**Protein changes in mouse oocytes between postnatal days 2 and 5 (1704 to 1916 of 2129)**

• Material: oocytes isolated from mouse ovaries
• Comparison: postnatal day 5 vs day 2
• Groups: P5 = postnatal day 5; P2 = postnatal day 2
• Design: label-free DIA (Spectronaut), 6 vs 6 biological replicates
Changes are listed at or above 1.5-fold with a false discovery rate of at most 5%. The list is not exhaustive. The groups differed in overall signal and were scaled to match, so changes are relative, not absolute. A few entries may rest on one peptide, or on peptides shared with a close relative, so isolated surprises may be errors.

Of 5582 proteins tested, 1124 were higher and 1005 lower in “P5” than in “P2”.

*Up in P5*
Ncapg (Non-SMC condensin I complex, subunit G) [E9PWG6]: 1.9×, 6/6 agree; Anapc7 (Anaphase-promoting complex subunit 7) [Q9WVM3]: 1.9×, 6/6 agree; Mtch1 (Mitochondrial carrier homolog 1) [Q791T5]: 1.9×, 6/6 agree; Adad2 (Adenosine deaminase domain-containing protein 2) [Q9D5P4]: 1.9×, 5/6 agree; Prkrip1 (PRKR-interacting protein 1) [Q9CWV6]: 1.9×, 5/5 agree; Haus5 (HAUS augmin-like complex subunit 5) [Q9D786]: 1.9×, 6/6 agree; Vac14 (Protein VAC14 homolog) [Q80WQ2]: 1.9×, 6/6 agree; Gkap1 (G kinase-anchoring protein 1) [Q9JMB0]: 1.9×, 6/6 agree; Kif5c (Kinesin heavy chain isoform 5C) [P28738]: 1.9×, 6/6 agree; Mrtfa (Myocardin-related transcription factor A) [Q8K4J6]: 1.9×, 6/6 agree; Ablim2 (Actin-binding LIM protein 2) [Q8BL65]: 1.9×, 6/6 agree; Ccdc88c (Protein Daple) [Q6VGS5]: 1.9×, 6/6 agree; Cdv3 (Protein CDV3) [Q4VAA2]: 1.9×, 6/6 agree; Csnk1g3 (Casein kinase I isoform gamma-3) [Q8C4X2]: 1.9×, 6/6 agree; Birc6 (Dual E2 ubiquitin-conjugating enzyme/E3 ubiquitin-protein ligase BIRC6) [O88738]: 1.9×, 6/6 agree; Hsd17b4 (Peroxisomal multifunctional enzyme type 2) [P51660]: 1.9×, 6/6 agree; Pdzk1 (Na(+)/H(+) exchange regulatory cofactor NHE-RF3) [Q9JIL4]: 1.9×, 6/6 agree; Kif14 (Kinesin-like protein KIF14) [L0N7N1]: 1.9×, 6/6 agree; Cd9 (CD9 antigen) [P40240]: 1.9×, 6/6 agree; Qars1 (Glutamine--tRNA ligase) [Q8BML9]: 1.9×, 6/6 agree; Gm4297 (Predicted gene 4297) [D3YWB7]: 1.9×, 2/2 agree; Pros1 (Vitamin K-dependent protein S) [Q08761]: 1.9×, 6/6 agree; Septin7 (Septin-7) [O55131]: 1.9×, 6/6 agree; Sfxn5 (Sideroflexin-5) [Q925N0]: 1.9×, 5/6 agree.
Nfx1 (Transcriptional repressor NF-X1) [B1AY10]: 1.9×, 5/6 agree; Gm18336 (Predicted gene, 18336) [A0A140LIU8]: 1.9×, 6/6 agree; Ckap5 (Cytoskeleton-associated protein 5) [K3W4R5]: 1.9×, 6/6 agree; Tsc2 (Tuberin) [A0A2I3BPP1]: 1.9×, 6/6 agree; Gm15557 (Predicted gene 15557) [A6PWY0]: 1.9×, 5/5 agree; Unc13b (Protein unc-13 homolog B) [A0A140LJ69]: 1.9×, 6/6 agree; Emc3 (ER membrane protein complex subunit 3) [Q99KI3]: 1.9×, 6/6 agree; Clta (Clathrin light chain) [B1AWE0]: 1.9×, 6/6 agree; Golga2 (Golgin subfamily A member 2) [Q921M4]: 1.9×, 6/6 agree; Hpf1 (Histone PARylation factor 1) [Q8CFE2]: 1.9×, 6/6 agree; Fig4 (Polyphosphoinositide phosphatase) [Q91WF7]: 1.9×, 6/6 agree; Taok1 (Serine/threonine-protein kinase TAO1) [Q5F2E8]: 1.8×, 6/6 agree; Fasn (Fatty acid synthase) [P19096]: 1.8×, 6/6 agree; Lsm6 (U6 snRNA-associated Sm-like protein LSm6) [P62313]: 1.8×, 6/6 agree; Pla2g6 (85/88 kDa calcium-independent phospholipase A2) [P97819]: 1.8×, 6/6 agree; Dnaja2 (DnaJ homolog subfamily A member 2) [Q9QYJ0]: 1.8×, 6/6 agree; Rab12 (Ras-related protein Rab-12) [P35283]: 1.8×, 6/6 agree; Sec16a (Protein transport protein Sec16A) [E9QAT4]: 1.8×, 6/6 agree; St13 (Hsc70-interacting protein) [Q99L47]: 1.8×, 6/6 agree; Rpe (Ribulose-phosphate 3-epimerase) [Q8VEE0]: 1.8×, 6/6 agree; Armc8 (Armadillo repeat-containing protein 8) [G3X920]: 1.8×, 6/6 agree; Arhgef18 (Rho guanine nucleotide exchange factor 18) [Q6P9R4]: 1.8×, 6/6 agree; Slc25a22 (Mitochondrial glutamate carrier 1) [Q9D6M3]: 1.8×, 6/6 agree; Atp2c1 (Calcium-transporting ATPase) [Q3UZR5]: 1.8×, 6/6 agree.
Ddb1 (DNA damage-binding protein 1) [Q3U1J4]: 1.8×, 6/6 agree; Prdx5 (Peroxiredoxin-5, mitochondrial) [P99029]: 1.8×, 6/6 agree; Sdcbp (Syntenin-1) [O08992]: 1.8×, 6/6 agree; Copg1 (Coatomer subunit gamma-1) [Q9QZE5]: 1.8×, 6/6 agree; Erlin2 (Erlin-2) [Q8BFZ9]: 1.8×, 6/6 agree; Pnpla6 (Patatin-like phospholipase domain-containing protein 6) [Q3TRM4]: 1.8×, 6/6 agree; Cfl2 (Cofilin-2) [P45591]: 1.8×, 6/6 agree; Bicd2 (Protein bicaudal D homolog 2) [Q921C5]: 1.8×, 5/6 agree; Crbn (Protein cereblon) [Q8C7D2]: 1.8×, 6/6 agree; Naalad2 (N-acetylated-alpha-linked acidic dipeptidase 2) [G3UWC2]: 1.8×, 6/6 agree; Cox6b2 (Cytochrome c oxidase subunit 6B2) [Q80ZN9]: 1.8×, 6/6 agree; Ythdf1 (YTH domain-containing family protein 1) [P59326]: 1.8×, 6/6 agree; Ide (Insulin-degrading enzyme) [Q8CGB9]: 1.8×, 6/6 agree; Stau2 (Double-stranded RNA-binding protein Staufen homolog 2) [Q8CJ67]: 1.8×, 6/6 agree; Os9 (Protein OS-9) [Q8K2C7]: 1.8×, 6/6 agree; Szrd1 (SUZ RNA-binding domain-containing) [Q6NXN1]: 1.8×, 6/6 agree; Iqgap1 (Ras GTPase-activating-like protein IQGAP1) [Q9JKF1]: 1.8×, 6/6 agree; Gcc2 (GRIP and coiled-coil domain-containing protein 2) [Q8CHG3]: 1.8×, 6/6 agree; Atp2a2 (Sarcoplasmic/endoplasmic reticulum calcium ATPase 2) [O55143]: 1.8×, 6/6 agree; Dop1b (Protein DOP1B) [Q3UHQ6]: 1.8×, 6/6 agree; Derl2 (Derlin-2) [Q8BNI4]: 1.8×, 6/6 agree; Impa2 (Inositol monophosphatase 2) [Q91UZ5]: 1.8×, 6/6 agree; Acta1 (Actin, alpha skeletal muscle) [P68134]: 1.8×, 6/6 agree; Plaa (Phospholipase A-2-activating protein) [P27612]: 1.8×, 6/6 agree.
Rab3ip (Rab-3A-interacting protein) [A0A1W2P7K6]: 1.8×, 6/6 agree; Gpt2 (Alanine aminotransferase 2) [Q8BGT5]: 1.8×, 5/6 agree; Stk4 (Serine/threonine-protein kinase 4) [Q9JI11]: 1.8×, 6/6 agree; Usp47 (Ubiquitin carboxyl-terminal hydrolase 47) [A0A1L1SV73]: 1.8×, 6/6 agree; Rad51 (DNA repair protein RAD51 homolog 1) [Q08297]: 1.8×, 6/6 agree; Epb41l5 (Band 4.1-like protein 5) [Q8BGS1]: 1.8×, 6/6 agree; Thop1 (Thimet oligopeptidase) [A0A0R4IZY0]: 1.8×, 6/6 agree; Lsm4 (U6 snRNA-associated Sm-like protein LSm4) [Q9QXA5]: 1.8×, 6/6 agree; Ctbp2 (C-terminal-binding protein 2) [Q91YZ2]: 1.8×, 5/6 agree; Ecd (Protein ecdysoneless homolog) [Q9CS74]: 1.8×, 6/6 agree; Map4 (Microtubule-associated protein 4) [P27546]: 1.8×, 6/6 agree; Plxnb2 (Plexin-B2) [B2RXS4]: 1.8×, 6/6 agree; Phf1 (PHD finger protein 1) [A0A494B9I3]: 1.8×, 6/6 agree; Ube2a (Ubiquitin-conjugating enzyme E2 A) [Q9Z255]: 1.8×, 6/6 agree; Cul4b (Cullin-4B) [A2A432]: 1.8×, 6/6 agree; Fip1l1 (Pre-mRNA 3'-end-processing factor FIP1) [Q9D824]: 1.8×, 6/6 agree; Baiap2l1 (BAR/IMD domain-containing adapter protein 2-like 1) [Q9DBJ3]: 1.8×, 6/6 agree; Aida (Axin interactor, dorsalization-associated protein) [Q8C4Q6]: 1.8×, 6/6 agree; Kgd4 (Alpha-ketoglutarate dehydrogenase component 4) [Q9CQX8]: 1.8×, 6/6 agree; Actc1 (Actin, alpha cardiac muscle 1) [P68033]: 1.8×, 6/6 agree; Nudt14 (Uridine diphosphate glucose pyrophosphatase NUDT14) [Q9D142]: 1.8×, 6/6 agree; Ecpas (Proteasome adapter and scaffold protein ECM29) [Q6PDI5]: 1.8×, 6/6 agree; Slc7a6 (Y+L amino acid transporter 2) [Q8BGK6]: 1.7×, 6/6 agree; AU015836 (AU015836 protein) [B2RUM3]: 1.7×, 6/6 agree.
Asb6 (Ankyrin repeat and SOCS box protein 6) [Q91ZU1]: 1.7×, 6/6 agree; Scamp1 (Secretory carrier-associated membrane protein 1) [Q8K021]: 1.7×, 6/6 agree; Itsn1 (Intersectin-1) [Q9Z0R4]: 1.7×, 5/6 agree; Pfn1 (Profilin-1) [P62962]: 1.7×, 6/6 agree; Tmem214 (Transmembrane protein 214) [Q8BM55]: 1.7×, 6/6 agree; Akr1b1 (Aldo-keto reductase family 1 member B1) [P45376]: 1.7×, 6/6 agree; Fyco1 (FYVE and coiled-coil domain-containing protein 1) [Q8VDC1]: 1.7×, 6/6 agree; Coil (Coilin) [Q5SU73]: 1.7×, 6/6 agree; Usp32 (Ubiquitin carboxyl-terminal hydrolase 32) [F8VPZ3]: 1.7×, 6/6 agree; Ak2 (Adenylate kinase 2, mitochondrial) [Q9WTP6]: 1.7×, 6/6 agree; Pcnt (Pericentrin) [A0A1W2P737]: 1.7×, 6/6 agree.

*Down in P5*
Dars1 (Aspartate--tRNA ligase, cytoplasmic) [Q922B2]: 1.6×, 6/6 agree; Q3TQI7 (Splicing factor C9orf78 homolog): 1.6×, 6/6 agree; Yif1b (Protein YIF1B) [Q9CX30]: 1.6×, 6/6 agree; Glod4 (Glyoxalase domain-containing protein 4) [Q9CPV4]: 1.6×, 6/6 agree; Emc4 (ER membrane protein complex subunit 4) [Q9CZX9]: 1.6×, 6/6 agree; Fam91a1 (Protein FAM91A1) [Q3UVG3]: 1.6×, 6/6 agree; Atp5f1d (ATP synthase F(1) complex subunit delta, mitochondrial) [Q9D3D9]: 1.6×, 6/6 agree; Dennd10 (DENN domain-containing protein 10) [Q9D8N2]: 1.6×, 5/6 agree; Csnk2b (Casein kinase II subunit beta) [P67871]: 1.6×, 6/6 agree.
Magoh (Protein mago nashi homolog) [P61327]: 1.6×, 6/6 agree; Ybx1 (Y-box-binding protein 1) [P62960]: 1.6×, 6/6 agree; Ikbkb (Inhibitor of nuclear factor kappa-B kinase subunit beta) [O88351]: 1.6×, 4/4 agree; M6pr (Cation-dependent mannose-6-phosphate receptor) [P24668]: 1.6×, 6/6 agree; Ilf3 (Interleukin enhancer-binding factor 3) [Q9Z1X4]: 1.6×, 6/6 agree; Srsf4 (Serine/arginine-rich-splicing factor 4) [Q542V3]: 1.6×, 6/6 agree; U2af1 (Splicing factor U2AF 35 kDa subunit) [Q9D883]: 1.6×, 6/6 agree; Srsf3 (Serine/arginine-rich splicing factor 3) [P84104]: 1.6×, 6/6 agree; Sf3b1 (Splicing factor 3B subunit 1) [G5E866]: 1.6×, 6/6 agree.
Snrpe (Small nuclear ribonucleoprotein E) [P62305]: 1.6×, 6/6 agree; Eef1e1 (Eukaryotic translation elongation factor 1 epsilon-1) [Q9D1M4]: 1.6×, 6/6 agree; Srsf2 (Serine/arginine-rich splicing factor 2) [Q62093]: 1.6×, 6/6 agree; Sf1 (Splicing factor 1) [Q64213]: 1.6×, 6/6 agree; Cand2 (Cullin-associated NEDD8-dissociated protein 2) [Q6ZQ73]: 1.6×, 5/6 agree; Rbm14 (RNA-binding protein 14) [Q8C2Q3]: 1.6×, 6/6 agree; Mrpl11 (Large ribosomal subunit protein uL11m) [Q9CQF0]: 1.6×, 6/6 agree; Trip13 (Pachytene checkpoint protein 2 homolog) [Q3UA06]: 1.6×, 6/6 agree; Lztfl1 (Leucine zipper transcription factor-like protein 1) [Q9JHQ5]: 1.6×, 6/6 agree.
Nup85 (Nuclear pore complex protein Nup85) [Q8R480]: 1.6×, 6/6 agree; Pgd (6-phosphogluconate dehydrogenase, decarboxylating) [Q9DCD0]: 1.6×, 6/6 agree; Prpf19 (Pre-mRNA-processing factor 19) [Q99KP6]: 1.6×, 6/6 agree; Fnta (Protein farnesyltransferase/geranylgeranyltransferase type-1 subunit alpha) [Q61239]: 1.6×, 5/6 agree; Ei24 (Etoposide-induced protein 2.4) [Q61070]: 1.6×, 5/6 agree; Mcm6 (DNA replication licensing factor MCM6) [P97311]: 1.6×, 6/6 agree; Sf3b6 (Splicing factor 3B subunit 6) [P59708]: 1.6×, 6/6 agree; Mogs (Mannosyl-oligosaccharide glucosidase) [Q80UM7]: 1.6×, 6/6 agree; Lrpprc (Leucine-rich PPR motif-containing protein, mitochondrial) [Q6PB66]: 1.6×, 6/6 agree.
Rap1b (Ras-related protein Rap-1b) [Q99JI6]: 1.6×, 5/6 agree; Lpp (Lipoma-preferred partner homolog) [Q8BFW7]: 1.6×, 5/6 agree; Hccs (Holocytochrome c-type synthase) [P53702]: 1.6×, 6/6 agree; Tmed4 (Transmembrane emp24 domain-containing protein 4) [Q8R1V4]: 1.6×, 6/6 agree; Poldip2 (Polymerase delta-interacting protein 2) [Q91VA6]: 1.6×, 6/6 agree; Trmt10c (tRNA methyltransferase 10 homolog C) [Q3UFY8]: 1.6×, 6/6 agree; Tsc22d2 (TSC22 domain family protein 2) [E9Q7M2]: 1.6×, 6/6 agree; Ccdc93 (Coiled-coil domain-containing protein 93) [Q7TQK5]: 1.6×, 6/6 agree; Cnpy2 (Protein canopy homolog 2) [Q9QXT0]: 1.6×, 6/6 agree.
Etfdh (Electron transfer flavoprotein-ubiquinone oxidoreductase, mitochondrial) [Q921G7]: 1.6×, 6/6 agree; Txlng (Gamma-taxilin) [Q8BHN1]: 1.6×, 6/6 agree; Ddx46 (Probable ATP-dependent RNA helicase DDX46) [Q569Z5]: 1.6×, 6/6 agree; Babam1 (BRISC and BRCA1-A complex member 1) [Q3UI43]: 1.6×, 5/6 agree; Pawr (PRKC apoptosis WT1 regulator protein) [Q925B0]: 1.6×, 6/6 agree; Snrnp200 (U5 small nuclear ribonucleoprotein 200 kDa helicase) [Q6P4T2]: 1.6×, 6/6 agree; Myh14 (Myosin-14) [Q6URW6]: 1.6×, 6/6 agree; Uqcrfs1 (Cytochrome b-c1 complex subunit Rieske, mitochondrial) [Q9CR68]: 1.6×, 6/6 agree; Mrpl46 (Large ribosomal subunit protein mL46) [Q9EQI8]: 1.6×, 6/6 agree.
Acbd6 (Acyl-CoA-binding domain-containing protein 6) [Q9D061]: 1.6×, 6/6 agree; Cmc4 (Cx9C motif-containing protein 4) [Q61908]: 1.6×, 6/6 agree; Atp5c1 (ATP synthase subunit gamma) [Q8C2Q8]: 1.6×, 6/6 agree; Arglu1 (Arginine and glutamate-rich protein 1) [Q3UL36]: 1.6×, 6/6 agree; Ruvbl1 (RuvB-like 1) [P60122]: 1.6×, 6/6 agree; Ccdc22 (Coiled-coil domain-containing protein 22) [Q9JIG7]: 1.6×, 6/6 agree; Mrps27 (Small ribosomal subunit protein mS27) [Q8BK72]: 1.6×, 6/6 agree; Idh3b (Isocitrate dehydrogenase) [A0A668KL51]: 1.6×, 6/6 agree; Ppp1r10 (Serine/threonine-protein phosphatase 1 regulatory subunit 10) [Q80W00]: 1.6×, 6/6 agree.
Snw1 (SNW domain-containing protein 1) [A0A0B4J1E2]: 1.6×, 6/6 agree; Blvra (Biliverdin reductase A) [Q9CY64]: 1.6×, 6/6 agree; Mrpl23 (Large ribosomal subunit protein uL23m) [O35972]: 1.6×, 6/6 agree; Mrps25 (Small ribosomal subunit protein mS25) [Q9D125]: 1.6×, 6/6 agree; Ddx39a (ATP-dependent RNA helicase DDX39A) [Q8VDW0]: 1.6×, 6/6 agree; Mcm4 (DNA replication licensing factor MCM4) [P49717]: 1.6×, 6/6 agree; Gemin7 (Gem-associated protein 7) [Q9CWY4]: 1.6×, 5/5 agree; Huwe1 (E3 ubiquitin-protein ligase HUWE1) [Q7TMY8]: 1.6×, 6/6 agree; Bnip1 (Vesicle transport protein SEC20) [Q6QD59]: 1.6×, 6/6 agree.
Hint1 (Adenosine 5'-monophosphoramidase HINT1) [P70349]: 1.6×, 6/6 agree; Ube2i (SUMO-conjugating enzyme UBC9) [P63280]: 1.6×, 6/6 agree; Mrpl4 (Large ribosomal subunit protein uL4m) [Q9DCU6]: 1.6×, 6/6 agree; Cog1 (Conserved oligomeric Golgi complex subunit 1) [Q9Z160]: 1.6×, 6/6 agree; Wbp11 (WW domain-binding protein 11) [Q923D5]: 1.6×, 6/6 agree; Ruvbl2 (RuvB-like 2) [Q9WTM5]: 1.6×, 6/6 agree; Arf4 (ADP-ribosylation factor 4) [P61750]: 1.6×, 6/6 agree; Mrpl2 (Large ribosomal subunit protein uL2m) [Q9D773]: 1.6×, 6/6 agree; Srsf7 (Serine/arginine-rich splicing factor 7) [Q8BL97]: 1.6×, 6/6 agree.
Sema3d (Semaphorin-3D) [Q8BH34]: 1.6×, 5/5 agree; Mcm2 (DNA replication licensing factor MCM2) [P97310]: 1.6×, 6/6 agree; Hmgcl (Hydroxymethylglutaryl-CoA lyase, mitochondrial) [P38060]: 1.6×, 6/6 agree; Api5 (Apoptosis inhibitor 5) [O35841]: 1.6×, 6/6 agree; Pgm3 (Phosphoacetylglucosamine mutase) [Q9CYR6]: 1.6×, 6/6 agree; Ccdc51 (Mitochondrial potassium channel) [Q3URS9]: 1.6×, 6/6 agree; Acadm (Medium-chain specific acyl-CoA dehydrogenase, mitochondrial) [P45952]: 1.6×, 6/6 agree; Snx4 (Sorting nexin-4) [Q91YJ2]: 1.6×, 6/6 agree; Cacybp (Calcyclin-binding protein) [Q9CXW3]: 1.6×, 6/6 agree.
Nop16 (Nucleolar protein 16) [Q9CPT5]: 1.6×, 6/6 agree; Atp5mg (ATP synthase F(0) complex subunit g, mitochondrial) [Q9CPQ8]: 1.6×, 6/6 agree; Enoph1 (Enolase-phosphatase E1) [Q8BGB7]: 1.6×, 6/6 agree; Atp5f1b (ATP synthase F(1) complex catalytic subunit beta, mitochondrial) [P56480]: 1.6×, 6/6 agree; Tom1 (Target of Myb1 membrane trafficking protein) [O88746]: 1.5×, 6/6 agree; Ehd1 (EH domain-containing protein 1) [Q9WVK4]: 1.5×, 6/6 agree; Mars1 (Methionine--tRNA ligase, cytoplasmic) [Q68FL6]: 1.5×, 6/6 agree; Nbn (Nibrin) [Q9R207]: 1.5×, 6/6 agree; Tbrg4 (FAST kinase domain-containing protein 4) [Q91YM4]: 1.5×, 6/6 agree.
Hnrnpd (Heterogeneous nuclear ribonucleoprotein D0) [Q60668]: 1.5×, 6/6 agree; Prpf6 (Pre-mRNA-processing factor 6) [Q91YR7]: 1.5×, 6/6 agree; Sumo1 (Small ubiquitin-related modifier 1) [P63166]: 1.5×, 6/6 agree; Erh (Enhancer of rudimentary homolog) [P84089]: 1.5×, 6/6 agree; Mrpl53 (Large ribosomal subunit protein mL53) [Q9D1H8]: 1.5×, 6/6 agree; Ewsr1 (RNA-binding protein EWS) [Q61545]: 1.5×, 6/6 agree; Nelfcd (Negative elongation factor D) [Q922L6]: 1.5×, 6/6 agree.